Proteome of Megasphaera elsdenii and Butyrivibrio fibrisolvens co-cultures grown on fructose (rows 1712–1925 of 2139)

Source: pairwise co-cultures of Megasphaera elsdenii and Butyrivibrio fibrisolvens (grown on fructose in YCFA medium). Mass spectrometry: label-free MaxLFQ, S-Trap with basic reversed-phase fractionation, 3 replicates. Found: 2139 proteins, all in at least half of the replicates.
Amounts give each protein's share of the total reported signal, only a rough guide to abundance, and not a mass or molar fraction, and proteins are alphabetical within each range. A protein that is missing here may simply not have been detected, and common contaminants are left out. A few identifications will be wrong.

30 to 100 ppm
gene or accession,name,organism
AVO73582.1,DNA polymerase I,Megasphaera elsdenii
AVO73729.1,enoyl-CoA hydratase/isomerase family protein,Megasphaera elsdenii
AVO73946.1,desulfoferrodoxin,Megasphaera elsdenii
AVO74265.1,putative selenate reductase subunit YgfK,Megasphaera elsdenii
AVO74366.1,MetQ/NlpA family ABC transporter substrate-binding protein,Megasphaera elsdenii
AVO74628.1,hypothetical protein C6362_06640,Megasphaera elsdenii
AVO74643.1,TlyA family rRNA (cytidine-2'-O)-methyltransferase,Megasphaera elsdenii
AVO74746.1,hypothetical protein C6362_07290,Megasphaera elsdenii
AVO74747.1,hypothetical protein C6362_07295,Megasphaera elsdenii
AVO74949.1,nucleoid-associated protein,Megasphaera elsdenii
AVO75021.1,peptidase M23,Megasphaera elsdenii
AVO75034.1,CBS domain-containing protein,Megasphaera elsdenii
AVO75118.1,"1,4-alpha-glucan branching protein GlgB",Megasphaera elsdenii
AVO75224.1,uroporphyrinogen-III C-methyltransferase,Megasphaera elsdenii
CCC73735.1,aluminum resistance protein,Megasphaera elsdenii
SHH69265.1,methyl-accepting chemotaxis protein,Butyrivibrio fibrisolvens
SHI03297.1,UDP-glucose 4-epimerase,Butyrivibrio fibrisolvens
SHI03827.1,"NDP-sugar epimerase, includes UDP-GlcNAc-inverting 4,6-dehydratase FlaA1 and capsular polysaccharide biosynthesis protein EpsC",Butyrivibrio fibrisolvens
SHI11478.1,Predicted transcriptional regulator,Butyrivibrio fibrisolvens
SHI18782.1,hypothetical protein SAMN02745229_01973,Butyrivibrio fibrisolvens
SHI22226.1,arabinogalactan oligomer / maltooligosaccharide transport system substrate-binding protein,Butyrivibrio fibrisolvens
SHI27923.1,peptide-methionine (S)-S-oxide reductase,Butyrivibrio fibrisolvens
SHI29250.1,5-bromo-4-chloroindolyl phosphate hydrolysis protein,Butyrivibrio fibrisolvens
SHI29865.1,protein of unknown function,Butyrivibrio fibrisolvens
SHI35931.1,beta-glucosidase,Butyrivibrio fibrisolvens
SHI38116.1,"mannose-6-phosphate isomerase, type 1",Butyrivibrio fibrisolvens
SHI43444.1,"endo-1,4-beta-xylanase",Butyrivibrio fibrisolvens
SHI52630.1,glycerol kinase,Butyrivibrio fibrisolvens
SHI52765.1,"CubicO group peptidase, beta-lactamase class C family",Butyrivibrio fibrisolvens
SHI59941.1,DNA repair protein RecN (Recombination protein N),Butyrivibrio fibrisolvens
SHI94845.1,hypothetical protein SAMN02745229_03879,Butyrivibrio fibrisolvens
SHJ02510.1,zinc-ribbon domain-containing protein,Butyrivibrio fibrisolvens

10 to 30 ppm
gene or accession,description,organism
AVO73503.1,tetratricopeptide repeat protein,Megasphaera elsdenii
AVO73515.1,tRNA (N(6)-L-threonylcarbamoyladenosine(37)-C(2))-methylthiotransferase MtaB,Megasphaera elsdenii
AVO73615.1,ATP--guanido phosphotransferase,Megasphaera elsdenii
AVO73639.1,SPFH domain-containing protein,Megasphaera elsdenii
AVO73679.1,DUF296 domain-containing protein,Megasphaera elsdenii
AVO73696.1,thiamine-phosphate kinase,Megasphaera elsdenii
AVO73713.1,5'/3'-nucleotidase SurE,Megasphaera elsdenii
AVO73724.1,HTH domain-containing protein,Megasphaera elsdenii
AVO73726.1,penicillin-binding protein 1A,Megasphaera elsdenii
AVO73767.1,phosphate acyltransferase PlsX,Megasphaera elsdenii
AVO73782.1,lipid A export permease/ATP-binding protein MsbA,Megasphaera elsdenii
AVO73857.1,carbon monoxide dehydrogenase,Megasphaera elsdenii
AVO73885.1,amino acid ABC transporter ATP-binding protein,Megasphaera elsdenii
AVO73894.1,C-terminal binding protein,Megasphaera elsdenii
AVO73908.1,tRNA (guanosine(46)-N7)-methyltransferase TrmB,Megasphaera elsdenii
AVO73911.1,imidazole glycerol phosphate synthase subunit HisF,Megasphaera elsdenii
AVO73913.1,imidazole glycerol phosphate synthase subunit HisH,Megasphaera elsdenii
AVO73933.1,cupin domain-containing protein,Megasphaera elsdenii
AVO73945.1,glutathione peroxidase,Megasphaera elsdenii
AVO73970.1,"L-serine ammonia-lyase, iron-sulfur-dependent, subunit alpha",Megasphaera elsdenii
AVO73982.1,glutamate synthase large subunit,Megasphaera elsdenii
AVO73993.1,ketol-acid reductoisomerase,Megasphaera elsdenii
AVO74021.1,acyl carrier protein,Megasphaera elsdenii
AVO74062.1,16S rRNA (cytidine(1402)-2'-O)-methyltransferase,Megasphaera elsdenii
AVO74064.1,stage 0 sporulation family protein,Megasphaera elsdenii
AVO74068.1,NUDIX hydrolase,Megasphaera elsdenii
AVO74115.1,hydrogenase formation protein HypD,Megasphaera elsdenii
AVO74264.1,putative aminohydrolase SsnA,Megasphaera elsdenii
AVO74309.1,DUF445 domain-containing protein,Megasphaera elsdenii
AVO74345.1,LacI family transcriptional regulator,Megasphaera elsdenii
AVO74354.1,DUF871 domain-containing protein,Megasphaera elsdenii
AVO74385.1,"ATP-dependent protease, Lon family",Megasphaera elsdenii
AVO74499.1,methylenetetrahydrofolate reductase,Megasphaera elsdenii
AVO74606.1,hypothetical protein C6362_06515,Megasphaera elsdenii
AVO74652.1,ATP-dependent helicase,Megasphaera elsdenii
AVO74755.1,hypothetical protein C6362_07345,Megasphaera elsdenii
AVO74816.1,DUF1292 domain-containing protein,Megasphaera elsdenii
AVO74846.1,DUF177 domain-containing protein,Megasphaera elsdenii
AVO74866.1,tRNA preQ1(34) S-adenosylmethionine ribosyltransferase-isomerase QueA,Megasphaera elsdenii
AVO74913.1,O-acetylhomoserine aminocarboxypropyltransferase/cysteine synthase,Megasphaera elsdenii
AVO74921.1,NADH-flavin reductase,Megasphaera elsdenii
AVO74927.1,HD domain-containing protein,Megasphaera elsdenii
AVO74935.1,nicotinate phosphoribosyltransferase,Megasphaera elsdenii
AVO74965.1,hypothetical protein C6362_08510,Megasphaera elsdenii
AVO74992.1,nitrite/sulfite reductase,Megasphaera elsdenii
AVO75014.1,sodium/proline symporter PutP,Megasphaera elsdenii
AVO75051.1,"bifunctional (p)ppGpp synthetase/guanosine-3',5'-bis(diphosphate) 3'-pyrophosphohydrolase",Megasphaera elsdenii
AVO75068.1,thymidine phosphorylase,Megasphaera elsdenii
AVO75093.1,S-adenosylmethionine decarboxylase proenzyme,Megasphaera elsdenii
AVO75105.1,dCTP deaminase,Megasphaera elsdenii
AVO75207.1,"dTDP-glucose 4,6-dehydratase",Megasphaera elsdenii
AVO75219.1,amino acid ABC transporter permease,Megasphaera elsdenii
AVO75314.1,type I-F CRISPR-associated endoribonuclease Cas6/Csy4,Megasphaera elsdenii
AVO75329.1,Stk1 family PASTA domain-containing Ser/Thr kinase,Megasphaera elsdenii
AVO75424.1,nitroreductase,Megasphaera elsdenii
AVO75435.1,3-oxoacid CoA-transferase,Megasphaera elsdenii
AVO75522.1,rod shape-determining protein MreC,Megasphaera elsdenii
AVO75529.1,class I SAM-dependent rRNA methyltransferase,Megasphaera elsdenii
AVO75591.1,molybdate ABC transporter substrate-binding protein,Megasphaera elsdenii
CCC72374.1,hypothetical protein MELS_0151,Megasphaera elsdenii
CCC72502.1,P-protein,Megasphaera elsdenii
CCC72720.1,putative aminotransferase,Megasphaera elsdenii
SHH03082.1,queuine tRNA-ribosyltransferase,Butyrivibrio fibrisolvens
SHH04023.1,hypothetical protein SAMN02745229_00064,Butyrivibrio fibrisolvens
SHH04570.1,hypothetical protein SAMN02745229_00079,Butyrivibrio fibrisolvens
SHH06891.1,hypothetical protein SAMN02745229_00142,Butyrivibrio fibrisolvens
SHH07295.1,hypothetical protein SAMN02745229_00153,Butyrivibrio fibrisolvens
SHH13006.1,TPR repeat,Butyrivibrio fibrisolvens
SHH13036.1,hypothetical protein SAMN02745229_00309,Butyrivibrio fibrisolvens
SHH13067.1,"conserved hypothetical protein, ribA/ribD-fused",Butyrivibrio fibrisolvens
SHH13679.1,"HAD-superfamily subfamily IIA hydrolase, TIGR01457",Butyrivibrio fibrisolvens
SHH42400.1,Acyl-CoA synthetase (AMP-forming)/AMP-acid ligase II,Butyrivibrio fibrisolvens
SHH42572.1,radical SAM additional 4Fe4S-binding SPASM domain-containing protein,Butyrivibrio fibrisolvens
SHH45756.1,MacB-like periplasmic core domain,Butyrivibrio fibrisolvens
SHH46020.1,homocysteine S-methyltransferase,Butyrivibrio fibrisolvens
SHH48616.1,5'-deoxynucleotidase,Butyrivibrio fibrisolvens
SHH52577.1,flagellar motor switch protein FliN/FliY,Butyrivibrio fibrisolvens
SHH55648.1,beta-glucosidase,Butyrivibrio fibrisolvens
SHH56055.1,hypothetical protein SAMN02745229_00671,Butyrivibrio fibrisolvens
SHH58046.1,L-serine dehydratase,Butyrivibrio fibrisolvens
SHH58253.1,zinc transport system substrate-binding protein,Butyrivibrio fibrisolvens
SHH58718.1,Muramoyltetrapeptide carboxypeptidase LdcA (peptidoglycan recycling),Butyrivibrio fibrisolvens
SHH68683.1,tRNA (cytidine/uridine-2'-O-)-methyltransferase,Butyrivibrio fibrisolvens
SHH69073.1,putative multiple sugar transport system permease protein,Butyrivibrio fibrisolvens
SHH69680.1,hypothetical protein SAMN02745229_00849,Butyrivibrio fibrisolvens
SHH70154.1,hypothetical protein SAMN02745229_00868,Butyrivibrio fibrisolvens
SHH82309.1,hypothetical protein SAMN02745229_00898,Butyrivibrio fibrisolvens
SHH83063.1,aspartate carbamoyltransferase,Butyrivibrio fibrisolvens
SHH85492.1,"L-ascorbate metabolism protein UlaG, beta-lactamase superfamily",Butyrivibrio fibrisolvens
SHH88659.1,tRNA-2-methylthio-N6-dimethylallyladenosine synthase,Butyrivibrio fibrisolvens
SHH89281.1,putative multiple sugar transport system permease protein,Butyrivibrio fibrisolvens
SHH89950.1,small GTP-binding protein domain-containing protein,Butyrivibrio fibrisolvens
SHH94127.1,transcription termination factor Rho,Butyrivibrio fibrisolvens
SHH94768.1,prepilin-type N-terminal cleavage/methylation domain-containing protein,Butyrivibrio fibrisolvens
SHH94829.1,hypothetical protein SAMN02745229_01291,Butyrivibrio fibrisolvens
SHI03535.1,Glycosyltransferase involved in cell wall bisynthesis,Butyrivibrio fibrisolvens
SHI03862.1,undecaprenyl-phosphate 4-deoxy-4-formamido-L-arabinose transferase,Butyrivibrio fibrisolvens
SHI03920.1,hypothetical protein SAMN02745229_01358,Butyrivibrio fibrisolvens
SHI11162.1,protein-tyrosine phosphatase,Butyrivibrio fibrisolvens
SHI11175.1,2-isopropylmalate synthase,Butyrivibrio fibrisolvens
SHI11674.1,hypothetical protein SAMN02745229_01513,Butyrivibrio fibrisolvens
SHI11820.1,hydrogenase nickel incorporation protein HypB,Butyrivibrio fibrisolvens
SHI11878.1,tRNA (adenine22-N1)-methyltransferase,Butyrivibrio fibrisolvens
SHI13950.1,"[FeFe] hydrogenase, group B1/B3",Butyrivibrio fibrisolvens
SHI15286.1,hypothetical protein SAMN02745229_01690,Butyrivibrio fibrisolvens
SHI15336.1,chemotaxis protein CheC,Butyrivibrio fibrisolvens
SHI15375.1,"c-di-GMP-binding flagellar brake protein YcgR, contains PilZNR and PilZ domains",Butyrivibrio fibrisolvens
SHI17338.1,radical SAM additional 4Fe4S-binding SPASM domain-containing protein,Butyrivibrio fibrisolvens
SHI17545.1,N6-L-threonylcarbamoyladenine synthase,Butyrivibrio fibrisolvens
SHI18649.1,hypothetical protein SAMN02745229_01955,Butyrivibrio fibrisolvens
SHI19981.1,pectinesterase,Butyrivibrio fibrisolvens
SHI19987.1,LacI family transcriptional regulator,Butyrivibrio fibrisolvens
SHI20489.1,Excinuclease ABC subunit B,Butyrivibrio fibrisolvens
SHI20564.1,Acyl-ACP thioesterase,Butyrivibrio fibrisolvens
SHI22509.1,PD-(D/E)XK nuclease superfamily protein,Butyrivibrio fibrisolvens
SHI23160.1,hypothetical protein SAMN02745229_02248,Butyrivibrio fibrisolvens
SHI23378.1,Signal transduction histidine kinase,Butyrivibrio fibrisolvens
SHI23391.1,anti-sigma B factor antagonist,Butyrivibrio fibrisolvens
SHI24033.1,"oxaloacetate decarboxylase, beta subunit",Butyrivibrio fibrisolvens
SHI24118.1,hypothetical protein SAMN02745229_02310,Butyrivibrio fibrisolvens
SHI24240.1,"ATP-binding cassette, subfamily F, member 3",Butyrivibrio fibrisolvens
SHI25113.1,TIGR04076 family protein,Butyrivibrio fibrisolvens
SHI25246.1,"ATP-binding cassette, subfamily B",Butyrivibrio fibrisolvens
SHI25352.1,ribonuclease-3 family protein,Butyrivibrio fibrisolvens
SHI25432.1,argininosuccinate synthase,Butyrivibrio fibrisolvens
SHI25576.1,flagellin,Butyrivibrio fibrisolvens
SHI25975.1,TatD DNase family protein,Butyrivibrio fibrisolvens
SHI25986.1,nitrogen fixation protein NifU,Butyrivibrio fibrisolvens
SHI26117.1,Signal transduction histidine kinase,Butyrivibrio fibrisolvens
SHI26131.1,UDP-N-acetylglucosamine-N-acetylmuramylpentapeptide N-acetylglucosamine transferase,Butyrivibrio fibrisolvens
SHI27172.1,energy-coupling factor transport system ATP-binding protein,Butyrivibrio fibrisolvens
SHI28042.1,NUDIX domain-containing protein,Butyrivibrio fibrisolvens
SHI28458.1,flagellar hook-associated protein 2,Butyrivibrio fibrisolvens
SHI28525.1,FlgN protein,Butyrivibrio fibrisolvens
SHI28919.1,"putative TIM-barrel protein, nifR3 family",Butyrivibrio fibrisolvens
SHI29034.1,methionyl aminopeptidase,Butyrivibrio fibrisolvens
SHI29196.1,"transcriptional regulator, BadM/Rrf2 family",Butyrivibrio fibrisolvens
SHI31138.1,"dTDP-4-dehydrorhamnose 3,5-epimerase",Butyrivibrio fibrisolvens
SHI31335.1,Glycosyltransferase involved in cell wall bisynthesis,Butyrivibrio fibrisolvens
SHI31579.1,CDP-6-deoxy-D-xylo-4-hexulose-3-dehydrase,Butyrivibrio fibrisolvens
SHI31753.1,"Glycosyltransferase, catalytic subunit of cellulose synthase and poly-beta-1,6-N-acetylglucosamine synthase",Butyrivibrio fibrisolvens
SHI33166.1,RmlD substrate binding domain-containing protein,Butyrivibrio fibrisolvens
SHI36521.1,Membrane protein implicated in regulation of membrane protease activity,Butyrivibrio fibrisolvens
SHI38156.1,Lysophospholipase L1,Butyrivibrio fibrisolvens
SHI38707.1,maltose alpha-D-glucosyltransferase/ alpha-amylase,Butyrivibrio fibrisolvens
SHI40578.1,Polysaccharide pyruvyl transferase family protein WcaK,Butyrivibrio fibrisolvens
SHI42067.1,23S rRNA (cytosine1962-C5)-methyltransferase,Butyrivibrio fibrisolvens
SHI45981.1,"Sugar kinase of the NBD/HSP70 family, may contain an N-terminal HTH domain",Butyrivibrio fibrisolvens
SHI49161.1,"DNA-binding transcriptional regulator, MarR family",Butyrivibrio fibrisolvens
SHI49762.1,Exodeoxyribonuclease I subunit D,Butyrivibrio fibrisolvens
SHI50058.1,"DNA polymerase III, epsilon subunit",Butyrivibrio fibrisolvens
SHI50256.1,glutamate racemase,Butyrivibrio fibrisolvens
SHI51508.1,anaerobic ribonucleoside-triphosphate reductase activating protein,Butyrivibrio fibrisolvens
SHI51560.1,unsaturated rhamnogalacturonyl hydrolase,Butyrivibrio fibrisolvens
SHI51848.1,beta-mannosidase,Butyrivibrio fibrisolvens
SHI53044.1,hypothetical protein SAMN02745229_03236,Butyrivibrio fibrisolvens
SHI59108.1,phosphoesterase RecJ domain-containing protein,Butyrivibrio fibrisolvens
SHI60124.1,23S rRNA (uracil-5-)-methyltransferase RumA,Butyrivibrio fibrisolvens
SHI61891.1,L-ribulose-5-phosphate 4-epimerase,Butyrivibrio fibrisolvens
SHI70567.1,putative N6-adenine-specific DNA methylase,Butyrivibrio fibrisolvens
SHI71998.1,fibro-slime domain-containing protein/pilin isopeptide linkage domain-containing protein,Butyrivibrio fibrisolvens
SHI73406.1,hypothetical protein SAMN02745229_03546,Butyrivibrio fibrisolvens
SHI78446.1,protein of unknown function,Butyrivibrio fibrisolvens
SHI80116.1,"EDD domain protein, DegV family",Butyrivibrio fibrisolvens
SHI80781.1,MoxR-like ATPase,Butyrivibrio fibrisolvens
SHI92260.1,chorismate mutase,Butyrivibrio fibrisolvens
SHI94927.1,uncharacterized protein SAMN02745229_03881,Butyrivibrio fibrisolvens
SHI95531.1,Ca-activated chloride channel family protein,Butyrivibrio fibrisolvens
SHI96615.1,N-6 DNA Methylase,Butyrivibrio fibrisolvens
SHI96713.1,Cro/C1-type HTH DNA-binding domain-containing protein,Butyrivibrio fibrisolvens
SHI97132.1,hypothetical protein SAMN02745229_03915,Butyrivibrio fibrisolvens
SHI97882.1,penicillin-binding protein 1A,Butyrivibrio fibrisolvens
SHI99331.1,capsular exopolysaccharide family,Butyrivibrio fibrisolvens
SHJ03085.1,altronate hydrolase,Butyrivibrio fibrisolvens
SHJ04772.1,ATP-dependent Lon protease,Butyrivibrio fibrisolvens
SHJ10340.1,"ATP-binding cassette, subfamily B",Butyrivibrio fibrisolvens
WP_014015054.1,HAD family hydrolase,Megasphaera elsdenii
WP_014015345.1,AAA family ATPase,Megasphaera elsdenii
WP_014016182.1,iron-containing alcohol dehydrogenase,Megasphaera elsdenii
WP_014016462.1,DNA mismatch repair endonuclease MutL,Megasphaera elsdenii
WP_014017014.1,hypothetical protein,Megasphaera elsdenii
WP_071821844.1,"NCS2 family permease, partial",Megasphaera elsdenii